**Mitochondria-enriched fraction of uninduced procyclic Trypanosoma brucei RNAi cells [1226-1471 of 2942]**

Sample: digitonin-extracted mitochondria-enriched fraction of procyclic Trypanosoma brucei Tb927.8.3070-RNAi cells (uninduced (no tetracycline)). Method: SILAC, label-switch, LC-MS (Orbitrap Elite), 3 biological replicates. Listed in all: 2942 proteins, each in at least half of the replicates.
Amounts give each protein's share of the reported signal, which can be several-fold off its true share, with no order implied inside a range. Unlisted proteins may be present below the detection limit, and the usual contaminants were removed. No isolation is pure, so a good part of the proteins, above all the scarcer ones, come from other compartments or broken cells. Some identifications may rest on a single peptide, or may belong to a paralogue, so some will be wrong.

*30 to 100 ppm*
gene or accession	protein
CFAP43	Cilia- and flagella-associated protein 43
MKT1	Post-transcriptional regulator MKT1
PBP1	PAB1-binding protein 1
Tb10.v4.0033	pumillo RNA binding protein PUF1,chrX additional, unordered contigs (PUF1)
Tb11.1780	retrotransposon hot spot protein 1 (RHS1, pseudogene), putative
Tb11.v5.0670	retrotransposon hot spot (RHS) protein, putative
TB927.1.1390	Uncharacterized protein
Tb927.1.90	retrotransposon hot spot protein (RHS, pseudogene), putative
Tb927.10.10720	hypothetical protein, conserved
Tb927.10.11900	hypothetical protein, conserved
Tb927.10.12630	hypothetical protein, conserved
Tb927.10.12810	cholinephosphate cytidylyltransferase A, putative
Tb927.10.12850	ttaggg binding factor
Tb927.10.12930	hypothetical protein, conserved
Tb927.10.13230	hypothetical protein, conserved
Tb927.10.13850	hypothetical protein, conserved
Tb927.10.14040	vacuolar ATP synthase subunit c, putative
Tb927.10.14570	hypothetical protein, conserved
Tb927.10.15180	nucleosome assembly protein, putative
Tb927.10.1560	hypothetical protein, conserved
Tb927.10.15660	hypothetical protein, conserved
Tb927.10.15850	peroxin 12 (PEX12)
Tb927.10.16170	potassium voltage-gated channel, putative
Tb927.10.1660	hypothetical protein, conserved
Tb927.10.2200	hypothetical protein, conserved
Tb927.10.230	proteasome alpha 5 subunit, putative,20S proteasome subunit alpha 5
Tb927.10.2320	hypothetical protein, conserved
Tb927.10.2340	hypothetical protein, conserved
Tb927.10.2570	lysosomal alpha-mannosidase precursor, putative
Tb927.10.2650	hypothetical protein, conserved
Tb927.10.2770	eukaryotic translation initiation factor 5, putative
Tb927.10.290	proteasome alpha 2 subunit, putative
Tb927.10.3010	hypothetical protein, conserved
Tb927.10.4130	NDUFA5/B13 subunit, putative
Tb927.10.4640	eukaryotic translation initiation factor 3 subunit L, putative
Tb927.10.5220	hypothetical protein, conserved
Tb927.10.5300	eukaryotic translation initiation factor 6 (eIF-6), putative
Tb927.10.5590	protein phosphatase 2C, putative
Tb927.10.6010	hypothetical protein, conserved
Tb927.10.6120	hypothetical protein, conserved
Tb927.10.6610	chaperone protein DNAj, putative
Tb927.10.6780	vacuolar protein sorting-associated protein 45, putative (VPS45)
Tb927.10.7130	hypothetical protein, conserved
Tb927.10.7620	mitochondrial ATP-dependent zinc metallopeptidase, putative,metallo-peptidase, Clan MA(E) Family M41
Tb927.10.7680	GTPase activating protein, putative
Tb927.10.7910	hypothetical protein, conserved
Tb927.10.840	hypothetical protein, conserved
Tb927.10.8410	hypothetical protein, conserved
Tb927.10.8830	hypothetical protein, conserved
Tb927.10.8950	kinetoplast DNA-associated protein, putative
Tb927.10.9360	hypothetical protein, conserved
Tb927.10.9900	ABC1 protein, putative
Tb927.11.10170	hypothetical protein, conserved
Tb927.11.10200	hypothetical protein, conserved
Tb927.11.10370	glycosyl hydrolase-like protein
Tb927.11.10800	hypothetical protein, conserved
Tb927.11.10870	32 kDa ER-associated protein (ERAP32)
Tb927.11.11090	Nucleoporin (TbNup140)
Tb927.11.11730	MRP protein, putative
Tb927.11.11950	cytochrome oxidase assembly protein, putative
Tb927.11.12160	hypothetical protein, conserved
Tb927.11.12200	hypothetical protein, conserved
Tb927.11.12540	leucine-rich repeat protein (LRRP), putative
Tb927.11.13250	eukaryotic translation initiation factor 2 gamma, putative (eIF-2-gamma)
Tb927.11.13670	hypothetical protein, conserved
Tb927.11.13690.1	unspecified product
Tb927.11.13750	small GTPase, putative,ras-related rab-4 (RAB4)
Tb927.11.14120	phenylalanyl-tRNA synthetase alpha chain, putative
Tb927.11.14190	hypothetical protein, conserved
Tb927.11.14360	mitochondrial carrier protein (MCP2)
Tb927.11.14980	hypothetical protein, conserved
Tb927.11.15070	hypothetical protein, conserved
Tb927.11.15760	GPI transamidase subunit Tta1 (TTA1)
Tb927.11.15950	amino acid transporter, putative
Tb927.11.16080	hypothetical protein, conserved
Tb927.11.16890	hypothetical protein, conserved
Tb927.11.16930	ABC transporter, putative (ABCB7)
Tb927.11.16970	protein phosphatase 4, putative
Tb927.11.17010	hypothetical protein, conserved
Tb927.11.3030	phosphoribosylpyrophosphate synthetase, putative (PRS)
Tb927.11.3130	glycosomal transporter (GAT2) (GAT2)
Tb927.11.3570	aminopeptidase, putative,metallo-peptidase, Clan MA(E) Family M1
Tb927.11.3690	hypothetical protein, conserved
Tb927.11.3770	hypothetical protein, conserved
Tb927.11.4130	ubiquitin-like protein, putative
Tb927.11.4490	long-chain-fatty-acid-CoA ligase, putative,acyl-CoA synthetase, putative,fatty acid thiokinase (long chain), putative
Tb927.11.4870	hypothetical protein, conserved
Tb927.11.5060	hypothetical protein, conserved
Tb927.11.5230	hypothetical protein, conserved
Tb927.11.530	RNA-binding protein, putative (RBP3)
Tb927.11.5300	kinesin, putative,mitotic centromere-associated kinesin, putative (Kif13-3)
Tb927.11.5440	malic enzyme
Tb927.11.5780	mitochondrial DNA-directed RNA polymerase (MTRNAP)
Tb927.11.6160	eukaryotic release factor 3, putative (ERF3)
Tb927.11.6510	40S ribosomal protein S21, putative
Tb927.11.6530	hypothetical protein, conserved
Tb927.11.6810	tubulin-tyrsoine ligase-like protein, putative (TTL)
Tb927.11.7530	long-chain-fatty-acid-CoA ligase, putative
Tb927.11.8030	hypothetical protein, conserved
Tb927.11.8090	protein phosphatase 1, putative
Tb927.11.840.1	unspecified product
Tb927.11.8770	ATP-dependent RNA helicase FAL1, putative
Tb927.11.9320	hypothetical protein, conserved
Tb927.11.9360	prenyltransferase, putative
Tb927.11.9440	hypothetical protein, conserved
Tb927.11.9570	hypothetical protein, conserved
Tb927.11.9610	eukaryotic translation initiation factor 3 subunit 2, putative (eIF-3 beta)
Tb927.11.9730	60S ribosomal protein L34, putative
Tb927.11.9820	hypothetical protein, conserved
Tb927.2.2440	proteasome regulatory non-ATPase subunit 6 (RPN6)
Tb927.2.3370	UDP-Gal or UDP-GlcNAc-dependent glycosyltransferase, putative
Tb927.2.400	retrotransposon hot spot protein 2 (RHS2), putative
Tb927.2.5020	acyl-CoA oxidase, putative
Tb927.2.5240	PRP19-like protein, putative (TbPRP19)
Tb927.3.1040	hypothetical protein, conserved (pseudogene),hypothetical protein, conserved, interrupted
Tb927.3.1080	hypothetical protein, conserved
Tb927.3.1710	hypothetical protein, conserved
Tb927.3.1920	NOT5 protein (NOT5)
Tb927.3.1940	hypothetical protein, conserved
Tb927.3.2010	hypothetical protein, conserved
Tb927.3.2050	hypothetical protein, conserved
Tb927.3.2130	hypothetical protein, conserved
Tb927.3.2890	radial spoke protein RSP10, putative
Tb927.3.2960	inosine-adenosine-guanosine-nucleosidehydrolase,IAG-nucleoside hydrolase (IAGNH)
Tb927.3.3200	hypothetical protein, conserved
Tb927.3.3410	aspartyl aminopeptidase, putative,metallo-peptidase, Clan MH, Family M20
Tb927.3.4420	hypothetical protein, conserved
Tb927.3.4650	C-8 sterol isomerase, putative
Tb927.3.4890	ubiquinone biosynthesis protein COQ7 homolog, putative
Tb927.3.4980	hypothetical protein, conserved (pseudogene),hypothetical protein, conserved, frameshift
Tb927.3.5240	hypothetical protein, conserved
Tb927.3.5340	Hsc70-interacting protein (Hip), putative
Tb927.3.5620	hypothetical protein, conserved
Tb927.3.5880	variant surface glycoprotein (VSG, pseudogene), putative,variant surface glycoprotein, point mutation
Tb927.3.950	hypothetical protein, conserved
Tb927.4.1280	hypothetical protein, conserved
Tb927.4.1660	mitochondrial carrier protein, putative (MCP6)
Tb927.4.2260	centrin, putative (centrin1)
Tb927.4.2340	hypothetical protein, conserved
Tb927.4.2930	hypothetical protein, conserved
Tb927.4.3020	ATP-dependent DEAH-box RNA helicase, putative
Tb927.4.3080	hypothetical protein, conserved
Tb927.4.3500	hypothetical protein, conserved
Tb927.4.4160	mitochondrial RNA binding protein (MRB4160)
Tb927.4.4350	hypothetical protein, conserved
Tb927.4.4600	hypothetical protein, conserved
Tb927.4.560	Cytoplasmic dynein 2 heavy chain (DYNC2H1), putative
Tb927.4.760	gamma-adaptin 1, putative,AP-1 adapter complex gamma subunit, putative
Tb927.4.840	hypothetical protein, conserved
Tb927.5.1030	hypothetical protein, conserved
Tb927.5.1130	hypothetical protein, conserved
Tb927.5.1690	hypothetical protein, conserved
Tb927.5.1730	Ecotin-like protein 4
Tb927.5.2100	hypothetical protein, conserved
Tb927.5.2650	L-galactonolactone oxidase (GAL/ALO)
Tb927.5.3190	hypothetical protein, conserved
Tb927.5.3220	signal peptidase type I, putative
Tb927.5.3710	essential neutral sphingomyelinase (TbnSMase)
Tb927.5.450	NADH-ubiquinone oxidoreductase, mitochondrial, putative (NUBM)
Tb927.5.940	NADH-dependent fumarate reductase, putative
Tb927.6.1590	hypothetical protein, conserved
Tb927.6.1880	aspartyl-tRNA synthetase, putative
Tb927.6.1890	hypothetical protein, conserved
Tb927.6.1930	hypothetical protein, conserved
Tb927.6.2200	hypothetical protein, conserved
Tb927.6.2220	hypothetical protein, conserved
Tb927.6.2740	pyridoxal kinase (pdxK)
Tb927.6.3100	hypothetical protein, conserved
Tb927.6.3150	Hydin
Tb927.6.3650	ADP-ribosylation factor, putative
Tb927.6.4040	hypothetical protein, conserved
Tb927.6.4080	hypothetical protein, conserved
Tb927.6.4440	hypothetical protein, conserved
Tb927.6.5050	V-type ATPase, C subunit, putative
Tb927.7.1050	40S ribosomal protein S16, putative
Tb927.7.2070	heat shock protein DNAJ, putative
Tb927.7.2120	hypothetical protein, conserved
Tb927.7.2170	hypothetical protein, conserved
Tb927.7.3030	hypothetical protein, conserved
Tb927.7.3200	hypothetical protein, conserved
Tb927.7.3460	hypothetical protein, conserved
Tb927.7.3520	mitochondrial pyruvate carrier protein 2, putative
Tb927.7.3750	TFIIF-stimulated CTD phosphatase, putative
Tb927.7.3770	hypothetical protein, conserved
Tb927.7.4310	hypothetical protein, conserved
Tb927.7.4520	hypothetical protein, conserved
Tb927.7.4620	hypothetical protein, conserved
Tb927.7.4700	hypothetical protein, conserved
Tb927.7.5760	nuclear transport factor 2 protein, putative (NFT2)
Tb927.7.5840	hypothetical protein, conserved
Tb927.7.6420	hypothetical protein, conserved
Tb927.7.6770	hypothetical protein, conserved
Tb927.7.7210	hypothetical protein, conserved
Tb927.7.7230	nitroreductase (NTR)
Tb927.8.1240	electron transfer flavoprotein-ubiquinone oxidoreductase, putative
Tb927.8.1490	hypothetical protein, conserved
Tb927.8.2200	terbinafine resistance locus protein (yip1), putative
Tb927.8.2550	mitochondrial DNA primase (PRI1)
Tb927.8.3170	hypothetical protein, conserved
Tb927.8.3260	hypothetical protein, conserved
Tb927.8.4010	flagellum-adhesion glycoprotein (fla1)
Tb927.8.4230	hypothetical protein, conserved
Tb927.8.4910	hypothetical protein, conserved
Tb927.8.4950	kinesin, putative
Tb927.8.5600	transaldolase, putative
Tb927.8.5660	hypothetical protein, conserved
Tb927.8.5860	50S ribosomal protein L17, putative
Tb927.8.630	lipoate-protein ligase, putative,lipoyl ligase, putative,lipoyltransferase, putative,lipoate biosynthesis protein, putative
Tb927.8.6410	short-chain dehydrogenase, putative
Tb927.8.6420	beta-ketoacyl-ACP reductase 2 (KAR2)
Tb927.8.6760	IgE-dependent histamine-releasing factor, putative
Tb927.8.7260	kinetoplast-associated protein, putative
Tb927.8.8150	hypothetical protein, conserved
Tb927.8.900	splicing factor TSR1 (TSR1)
Tb927.9.10070	hypothetical protein, conserved
Tb927.9.10520	hypothetical protein, conserved
Tb927.9.10580	3-demethylubiquinone-9 3-methyltransferase, putative
Tb927.9.10640	synaptojanin (N-terminal domain), putative
Tb927.9.10890	hypothetical protein, conserved
Tb927.9.11030	protein kinase A catalytic subunit isoform 2,protein kinase A catalytic subunit (PKAC2)
Tb927.9.11150	hypothetical protein, conserved
Tb927.9.11490	60S ribosomal protein L27a,60S ribosomal protein L28,60S ribosomal protein L29 (RPL27A)
Tb927.9.11660	hypothetical protein, conserved
Tb927.9.12240	unspecified product
Tb927.9.12650	ubiquitin-activating enzyme E1, putative (UBA2)
Tb927.9.13380	phosphoinositide-binding protein, putative
Tb927.9.13440	hypothetical protein, conserved
Tb927.9.1350	hypothetical protein, conserved
Tb927.9.13540	hypothetical protein, conserved
Tb927.9.14050	hypothetical protein, conserved
Tb927.9.14370	60S ribosomal protein L26, putative
Tb927.9.1520	hypothetical protein, conserved
Tb927.9.2110	hypothetical protein, conserved
Tb927.9.2980	hypothetical protein, conserved
Tb927.9.3370	thioredoxin (trx)
Tb927.9.4200	fatty acyl CoA synthetase 2 (ACS2)
Tb927.9.5410	hypothetical protein, conserved
Tb927.9.5490	cation transporter, putative
Tb927.9.6100	TFIIF-stimulated CTD phosphatase, putative
Tb927.9.6230	unspecified product (AK)
Tb927.9.6510	hypothetical protein, conserved
Tb927.9.7720	predicted tetratricopeptide repeat protein
Tb927.9.8210	Peptide deformylase 2
Tb927.9.9060	Lsm12 protein, putative
Tb927.9.9080	hypothetical protein, conserved
TTC29	Tetratricopeptide repeat protein 29